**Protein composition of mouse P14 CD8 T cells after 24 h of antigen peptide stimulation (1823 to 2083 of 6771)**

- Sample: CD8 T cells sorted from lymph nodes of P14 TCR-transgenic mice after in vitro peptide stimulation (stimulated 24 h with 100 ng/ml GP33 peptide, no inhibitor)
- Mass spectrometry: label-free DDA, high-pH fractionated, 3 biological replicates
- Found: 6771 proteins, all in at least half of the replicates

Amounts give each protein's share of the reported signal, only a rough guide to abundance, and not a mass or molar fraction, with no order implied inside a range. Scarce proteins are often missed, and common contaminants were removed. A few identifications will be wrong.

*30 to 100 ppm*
Gene name	Name
Acaa1a	3-ketoacyl-CoA thiolase A, peroxisomal
Acsl5	Long-chain-fatty-acid--CoA ligase 5
Ada	Adenosine deaminase
Adnp	Activity-dependent neuroprotector homeobox protein
Adprs	ADP-ribosylhydrolase ARH3
Ahcyl2	Putative adenosylhomocysteinase 3
Alg5	Dolichyl-phosphate beta-glucosyltransferase
Alkbh5	RNA demethylase ALKBH5
Ampd2	AMP deaminase 2
Ankle2	Ankyrin repeat and LEM domain-containing protein 2
Ap1g1	AP-1 complex subunit gamma-1
Apool	MICOS complex subunit Mic27
Arf6	ADP-ribosylation factor 6
Arhgap17	Rho GTPase-activating protein 17
Arl6ip5	PRA1 family protein 3
Armc10	Armadillo repeat-containing protein 10
Arpc3	Actin-related protein 2/3 complex subunit 3
Atp6v1e1	V-type proton ATPase subunit E 1
Bag6	Large proline-rich protein BAG6
Bcat2	Branched-chain-amino-acid aminotransferase, mitochondrial
Bpnt1	3'(2'),5'-bisphosphate nucleotidase 1
Capn2	Calpain-2 catalytic subunit
Ccdc124	Coiled-coil domain-containing protein 124
Ccdc86	Coiled-coil domain-containing protein 86
Ccdc88b	Coiled-coil domain-containing protein 88B
Ccnt1	Cyclin-T1
Cd47	Leukocyte surface antigen CD47
Cdc123	Translation initiation factor eIF2 assembly protein
Chaf1b	Chromatin assembly factor 1 subunit B
Champ1	Chromosome alignment-maintaining phosphoprotein 1
Chd2	Chromodomain-helicase-DNA-binding protein 2
Chd8	Chromodomain-helicase-DNA-binding protein 8
Chek1	Serine/threonine-protein kinase Chk1
Ciao1	Probable cytosolic iron-sulfur protein assembly protein CIAO1
Cisd1	CDGSH iron-sulfur domain-containing protein 1
Cnot2	CCR4-NOT transcription complex subunit 2
Cntrl	Centriolin
Copg2	Coatomer subunit gamma-2
Ctsb	Cathepsin B
Cwf19l1	CWF19-like protein 1
Cyb5r3	NADH-cytochrome b5 reductase 3
Dap3	Small ribosomal subunit protein mS29
Dbt	Lipoamide acyltransferase component of branched-chain alpha-keto acid dehydrogenase complex, mitochondrial
Dcp1a	mRNA-decapping enzyme 1A
Ddx31	ATP-dependent DNA helicase DDX31
Ddx3y	ATP-dependent RNA helicase DDX3Y
Ddx49	Probable ATP-dependent RNA helicase DDX49
Ddx51	ATP-dependent RNA helicase DDX51
Def6	Differentially expressed in FDCP 6
Dhx33	ATP-dependent RNA helicase DHX33
Dhx8	ATP-dependent RNA helicase DHX8
Dis3l2	DIS3-like exonuclease 2
Dnaaf5	Dynein axonemal assembly factor 5
Dnajc11	DnaJ homolog subfamily C member 11
Dnajc3	DnaJ homolog subfamily C member 3
Dpp9	Dipeptidyl peptidase 9
Dtx3l	E3 ubiquitin-protein ligase DTX3L
Dync1i2	Cytoplasmic dynein 1 intermediate chain 2
Edc3	Enhancer of mRNA-decapping protein 3
Eef1e1	Eukaryotic translation elongation factor 1 epsilon-1
Ehd3	EH domain-containing protein 3
Ehd4	EH domain-containing protein 4
Eif4g3	Eukaryotic translation initiation factor 4 gamma 3
Elp3	Elongator complex protein 3
Eml4	Echinoderm microtubule-associated protein-like 4
Epb41l2	Band 4.1-like protein 2
Ercc6l	DNA excision repair protein ERCC-6-like
Exosc1	Exosome complex component CSL4
Exosc2	Exosome complex component RRP4
Faf2	FAS-associated factor 2
Fam114a2	Protein FAM114A2
Fth1	Ferritin heavy chain
Fxr2	RNA-binding protein FXR2
Fyb1	FYN-binding protein 1
Fyn	Tyrosine-protein kinase Fyn
Gak	Cyclin-G-associated kinase
Gbf1	Golgi-specific brefeldin A-resistance guanine nucleotide exchange factor 1
Gemin4	Gem (Nuclear organelle) associated protein 4
Glmn	Glomulin
Gtf2e2	General transcription factor IIE subunit 2
Guk1	Guanylate kinase
H2-T23	H-2 class I histocompatibility antigen, D-37 alpha chain
Herc4	Probable E3 ubiquitin-protein ligase HERC4
Hexb	Beta-hexosaminidase subunit beta
Hmbs	Porphobilinogen deaminase
Hsdl2	Hydroxysteroid dehydrogenase-like protein 2
Icam1	Intercellular adhesion molecule 1
Igbp1	Immunoglobulin-binding protein 1
Ikbkb	Inhibitor of nuclear factor kappa-B kinase subunit beta
Ikzf3	Zinc finger protein Aiolos
Imp4	U3 small nucleolar ribonucleoprotein protein IMP4
Ints1	Integrator complex subunit 1
Isoc1	Isochorismatase domain-containing protein 1
Iws1	Protein IWS1 homolog
Kdm3a	Lysine-specific demethylase 3A
Kdm3b	Lysine-specific demethylase 3B
Kif20a	Kinesin-like protein KIF20A
Klc1	Kinesin light chain 1
Klhdc4	Kelch domain-containing protein 4
Kntc1	Kinetochore-associated protein 1
Las1l	Ribosomal biogenesis protein LAS1L
Ldhb	L-lactate dehydrogenase B chain
Ldlr	Low-density lipoprotein receptor
Lias	Lipoyl synthase, mitochondrial
Lig3	DNA ligase 3
Lsm7	U6 snRNA-associated Sm-like protein LSm7
Lss	Lanosterol synthase
Mad2l1	Mitotic spindle assembly checkpoint protein MAD2A
Map1s	Microtubule-associated protein 1S
Map2k4	Dual specificity mitogen-activated protein kinase kinase 4
Map4k1	Mitogen-activated protein kinase kinase kinase kinase 1
Mapk14	Mitogen-activated protein kinase 14
Mbd2	Methyl-CpG-binding domain protein 2
Mettl16	RNA N(6)-adenosine-methyltransferase METTL16
Mia3	Transport and Golgi organization protein 1 homolog
Mrpl37	Large ribosomal subunit protein mL37
Mrpl40	Large ribosomal subunit protein mL40
Mrpl44	Large ribosomal subunit protein mL44
Mrps22	Small ribosomal subunit protein mS22
Mrps31	Small ribosomal subunit protein mS31
Mrps9	Small ribosomal subunit protein uS9m
Mtarc2	Mitochondrial amidoxime reducing component 2
Mtor	Serine/threonine-protein kinase mTOR
Mtpap	Poly(A) RNA polymerase, mitochondrial
Mydgf	Myeloid-derived growth factor
Myo1c	Unconventional myosin-Ic
Naa16	N-alpha-acetyltransferase 16, NatA auxiliary subunit
Ncapg2	Condensin-2 complex subunit G2
Ncaph	Condensin complex subunit 2
Ncor1	Nuclear receptor corepressor 1
Ndufa12	NADH dehydrogenase [ubiquinone] 1 alpha subcomplex subunit 12
Ndufs4	NADH dehydrogenase [ubiquinone] iron-sulfur protein 4, mitochondrial
Nemf	Ribosome quality control complex subunit NEMF
Nfs1	Cysteine desulfurase
Nipsnap1	Protein NipSnap homolog 1
Nisch	Nischarin
Nln	Neurolysin, mitochondrial
Nmt2	Glycylpeptide N-tetradecanoyltransferase 2
Noc2l	Nucleolar complex protein 2 homolog
Nop10	H/ACA ribonucleoprotein complex subunit 3
Nsa2	Ribosome biogenesis protein NSA2 homolog
Nsd2	Histone-lysine N-methyltransferase NSD2
Nt5c3a	Cytosolic 5'-nucleotidase 3A
Nt5dc1	5'-nucleotidase domain-containing protein 1
Nubp1	Cytosolic Fe-S cluster assembly factor NUBP1
Nucks1	Nuclear ubiquitous casein and cyclin-dependent kinase substrate 1
Ociad1	OCIA domain-containing protein 1
Pacsin2	Protein kinase C and casein kinase substrate in neurons protein 2
Pals2	Protein PALS2
Parn	Poly(A)-specific ribonuclease PARN
Pbrm1	Protein polybromo-1
Pcnp	PEST proteolytic signal-containing nuclear protein
Pde12	2',5'-phosphodiesterase 12
Pdk3	[Pyruvate dehydrogenase (acetyl-transferring)] kinase isozyme 3, mitochondrial
Pgrmc2	Membrane-associated progesterone receptor component 2
Pigs	GPI-anchor transamidase component PIGS
Pik3cd	Phosphatidylinositol 4,5-bisphosphate 3-kinase catalytic subunit delta isoform
Pnkp	Bifunctional polynucleotide phosphatase/kinase
Pogz	Pogo transposable element with ZNF domain
Polr1e	DNA-directed RNA polymerase I subunit RPA49
Polr1h	DNA-directed RNA polymerase I subunit RPA12
Polr2g	DNA-directed RNA polymerase II subunit RPB7
Ppil2	RING-type E3 ubiquitin-protein ligase PPIL2
Ppp2ca	Serine/threonine-protein phosphatase 2A catalytic subunit alpha isoform
Ppwd1	Peptidylprolyl isomerase domain and WD repeat-containing protein 1
Pqbp1	Polyglutamine-binding protein 1
Prkaa1	5'-AMP-activated protein kinase catalytic subunit alpha-1
Prkacb	cAMP-dependent protein kinase catalytic subunit beta
Prkcq	Protein kinase C theta type
Prps1l1	ribose-phosphate diphosphokinase
Prps2	Ribose-phosphate pyrophosphokinase 2
Psmb5	Proteasome subunit beta type-5
Psmg3	Proteasome assembly chaperone 3
Ptrh2	Peptidyl-tRNA hydrolase 2, mitochondrial
Pura	Transcriptional activator protein Pur-alpha
Pus7l	Pseudouridylate synthase PUS7L
Rab21	Ras-related protein Rab-21
Rab27a	Ras-related protein Rab-27A
Rab3gap1	Rab3 GTPase-activating protein catalytic subunit
Rbbp5	Retinoblastoma-binding protein 5
Rbbp6	E3 ubiquitin-protein ligase RBBP6
Rbm22	Pre-mRNA-splicing factor RBM22
Rdh11	Retinol dehydrogenase 11
Rexo2	Oligoribonuclease, mitochondrial
Rigi	Antiviral innate immune response receptor RIG-I
Ripk3	Receptor-interacting serine/threonine-protein kinase 3
Rngtt	mRNA-capping enzyme
Rnpep	Aminopeptidase B
Rpp30	Ribonuclease P protein subunit p30
Rras2	Ras-related protein R-Ras2
Samm50	Sorting and assembly machinery component 50 homolog
Scaf4	SR-related and CTD-associated factor 4
Scamp3	Secretory carrier-associated membrane protein 3
Sec63	Translocation protein SEC63 homolog
Senp3	Sentrin-specific protease 3
Sgpl1	Sphingosine-1-phosphate lyase 1
Sh2d1a	SH2 domain-containing protein 1A
Sh3gl1	Endophilin-A2
Shcbp1	SHC SH2 domain-binding protein 1
Sik3	Serine/threonine-protein kinase SIK3
Slc2a3	Solute carrier family 2, facilitated glucose transporter member 3
Slc4a1ap	Solute carrier family 4 (anion exchanger), member 1, adaptor protein
Slu7	Pre-mRNA-splicing factor SLU7
Slx9	Ribosome biogenesis protein SLX9 homolog
Smap	Small acidic protein
Smpd4	Sphingomyelin phosphodiesterase 4
Smyd5	Protein-lysine N-trimethyltransferase SMYD5
Snx3	Sorting nexin-3
Spag9	C-Jun-amino-terminal kinase-interacting protein 4
Sri	Sorcin
Srp9	Signal recognition particle 9 kDa protein
Ssr1	Translocon-associated protein subunit alpha
Strbp	Spermatid perinuclear RNA-binding protein
Stt3a	Dolichyl-diphosphooligosaccharide--protein glycosyltransferase subunit STT3A
Stt3b	Dolichyl-diphosphooligosaccharide--protein glycosyltransferase subunit STT3B
Sugp1	SURP and G-patch domain-containing protein 1
Sumo1	Small ubiquitin-related modifier 1
Surf2	Surfeit locus protein 2
Surf4	Surfeit locus protein 4
Tbcd	Tubulin-specific chaperone D
Tex10	Testis-expressed protein 10
Tgs1	Trimethylguanosine synthase
Thoc3	THO complex subunit 3
Thoc6	THO complex subunit 6 homolog
Timm23	Mitochondrial import inner membrane translocase subunit Tim23
Tmem214	Transmembrane protein 214
Tmem43	Transmembrane protein 43
Tmsb4x	Thymosin beta-4
Tnfaip8l2	Tumor necrosis factor alpha-induced protein 8-like protein 2
Tnpo3	Transportin-3
Trmt6	tRNA (adenine(58)-N(1))-methyltransferase non-catalytic subunit TRM6
Trmt61a	tRNA (adenine(58)-N(1))-methyltransferase catalytic subunit TRMT61A
Trrap	Transformation/transcription domain-associated protein
Ttc5	Tetratricopeptide repeat protein 5
Txndc9	Thioredoxin domain-containing protein 9
Ubash3a	Ubiquitin-associated and SH3 domain-containing protein A
Ube2s	Ubiquitin-conjugating enzyme E2 S
Ube4b	Ubiquitin conjugation factor E4 B
Usp36	Ubiquitin carboxyl-terminal hydrolase 36
Utp11	Probable U3 small nucleolar RNA-associated protein 11
Utp25	U3 small nucleolar RNA-associated protein 25 homolog
Vapb	Vesicle-associated membrane protein-associated protein B
Virma	Protein virilizer homolog
Vps13a	Intermembrane lipid transfer protein VPS13A
Vps28	Vacuolar protein sorting-associated protein 28 homolog
Washc2	WASH complex subunit 2
Wdr62	WD repeat-containing protein 62
Wiz	Protein Wiz
Wnk1	Serine/threonine-protein kinase WNK1
Xpo4	Exportin-4
Yars2	Tyrosine--tRNA ligase, mitochondrial
Ykt6	Synaptobrevin homolog YKT6
Ylpm1	YLP motif-containing protein 1
Ythdf2	YTH domain-containing family protein 2
Yy1	Transcriptional repressor protein YY1
Zc3h18	Zinc finger CCCH domain-containing protein 18
Zc3hc1	Zinc finger C3HC-type protein 1
Zcchc8	Zinc finger CCHC domain-containing protein 8
Zmpste24	CAAX prenyl protease 1 homolog
Znf598	E3 ubiquitin-protein ligase ZNF598
Zw10	Centromere/kinetochore protein zw10 homolog